== Rattus norvegicus Splicing factor proline/glutamine rich (Polypyrimidine tract binding protein associated) (Sfpq) ==

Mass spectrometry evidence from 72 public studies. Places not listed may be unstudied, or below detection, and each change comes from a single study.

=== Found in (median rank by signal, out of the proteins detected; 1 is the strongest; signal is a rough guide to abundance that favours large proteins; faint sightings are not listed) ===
• thymus: #50 of 3800 (1 study)
• R28 cells: #59 of 4200 (1 study)
• oligodendrocyte precursor cells: #62 of 3400 (1 study)
• heart primordium: #110 of 7200 (1 study)
• INS-1E cells: #120 of 6300 (2 studies)
• primitive heart tube: #160 of 7100 (1 study)
• visual cortex: #120 of 1900 (1 study)
• testis: #200 of 4400 (2 studies, 150 to 250)
• lung: #310 of 7600 (2 studies, 210 to 420)
• atrial cardiomyocytes: #300 of 4400 (1 study)
• ovary: #230 of 2400 (1 study)
• cerebellum molecular layer: #360 of 5100 (1 study)
• cultured neuronal cells: #410 of 6300 (1 study)
• cardiomyocyte-neuron co-culture: #270 of 2500 (1 study)
• neurointermediate lobe of pituitary: #470 of 7400 (2 studies, 440 to 500)
• glomerulus: #440 of 6200 (1 study)
• NR8383 cells: #430 of 6000 (1 study)
• bone marrow mesenchymal stromal cells: #520 of 7300 (1 study)
• frontal cortex: #460 of 5800 (2 studies, 400 to 520)
• astrocytes: #300 of 2200 (2 studies, 260 to 350)
• left atrium: #490 of 5600 (1 study)
• right atrium: #490 of 5700 (1 study)
• retina: #120 of 350 (1 study)
• cardiomyocytes: #470 of 4700 (2 studies, 370 to 570)
• colon: #310 of 1800 (1 study)
• prostate: #460 of 3900 (1 study)
• C6 cells: #210 of 770 (1 study)
• biotube graft: #300 of 1600 (1 study)
• cerebellar white matter: #550 of 4900 (1 study)
• skeletal muscle: #480 of 3400 (1 study)
• hippocampus: #600 of 4800 (7 studies, 470 to 820)
• kidney: #690 of 6200 (4 studies, 370 to 870)
• right ventricle: #650 of 5300 (1 study)
• spermatids: #580 of 4200 (1 study)
• left ventricle: #660 of 5400 (1 study)
• spermatocytes: #610 of 4300 (1 study)
• Sertoli cells: #620 of 4400 (1 study)
• brain: #550 of 3300 (5 studies, 380 to 970)
• heart: #700 of 4400 (7 studies, 570 to 1100)
• kidney tubules: #820 of 5900 (1 study)
• liver: #700 of 3500 (5 studies, 560 to 1200)
• submandibular gland: #870 of 4700 (1 study)
• liver microtissues: #400 of 880 (1 study)
• PC12 cells: #830 of 3700 (2 studies, 470 to 1200)
• cochlea: #620 of 2000 (1 study)
• bronchoalveolar lavage fluid: #460 of 1100 (1 study)
• spinal dorsal horn: #580 of 1700 (1 study)
• periodontal ligament: #370 of 600 (1 study)
• trigeminal ganglion: #1100 of 4800 (1 study)
• heart left ventricle: #940 of 3300 (2 studies, 910 to 970)
• spinal cord: #2200 of 6700 (2 studies, 2100 to 2300)
• cerebral cortex: #2100 of 3900 (1 study)

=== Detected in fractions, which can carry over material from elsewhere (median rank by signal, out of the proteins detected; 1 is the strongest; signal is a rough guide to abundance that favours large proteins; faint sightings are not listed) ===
• INS-1E cells, nucleus: #20 of 9300 (1 study)
• forebrain, nucleus: #28 of 850 (1 study)
• INS-1E cells, membranes: #120 of 9300 (1 study)
• cardiomyocytes, membranes and myofilaments: #170 of 1500 (1 study)
• L6 myoblasts, membranes: #350 of 6200 (1 study)
• cultured neuronal cells, culture medium: #540 of 2900 (1 study)
• frontal cortex, synaptosomes: #1600 of 6700 (1 study)

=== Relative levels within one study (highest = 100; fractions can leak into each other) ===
• testis 100, lung 81, kidney 66, skeletal muscle 35
• fractions of INS-1E cells: nucleus 100, membranes 15, whole 12, cytoplasm 1

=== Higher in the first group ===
• liver of male Sprague-Dawley rats | pork protein diet vs casein diet | 1.6x (n=10)

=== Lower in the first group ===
• right cerebral cortex of adult rats | MCAO with 7 days reperfusion vs sham | 1.9x (n=4)
• membrane-enriched fraction of rat L6 myoblast cell line differentiated into myotubes | 3 days of differentiation vs undifferentiated myoblasts | 1.6x (n=3)
• membrane-enriched fraction of rat L6 myoblast cell line differentiated into myotubes | 7-day myotubes vs undifferentiated myoblasts | 1.7x (n=3)
• primary oligodendrocyte precursor cells from neonatal rat cortex, differentiated in culture | 6 days of differentiation vs undifferentiated | 1.5x (n=2)

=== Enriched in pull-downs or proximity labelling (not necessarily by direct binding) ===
• anti-HA pull-downs from rat INS-1E cells | catalytically inactive Tent5a M1 pull-down vs uninduced control pull-down | 6.4x (n=4)

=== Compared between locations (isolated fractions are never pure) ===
• Rattus norvegicus INS-1E cells | cytoplasm vs total lysate | 47x lower (n=3)
• Rattus norvegicus INS-1E cells | nucleus vs total lysate | 8x higher (n=3)
• Rattus norvegicus | tubules vs glomeruli, after ex vivo perifusion | 2x lower (n=3)
• Rattus norvegicus | leg muscle vs kidney | 1.7x lower (n=4)
• Rattus norvegicus | testis vs kidney | 1.5x higher (n=4)
• Rattus norvegicus | testis vs liver | 1.9x higher (n=3)